**Solute carrier family 23 member 1 (SLC23A1) in Sus scrofa**

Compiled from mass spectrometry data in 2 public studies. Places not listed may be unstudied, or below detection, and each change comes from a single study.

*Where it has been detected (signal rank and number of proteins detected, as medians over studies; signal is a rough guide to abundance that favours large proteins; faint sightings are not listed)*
  kidney — rank 1400 of 3300 (1 study)
  liver — rank 2000 of 5600 (1 study)

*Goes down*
  born to hyperglycemic mothers vs born to normoglycemic mothers [liver of 3-day-old wild-type piglets]: 1.7× (n=9)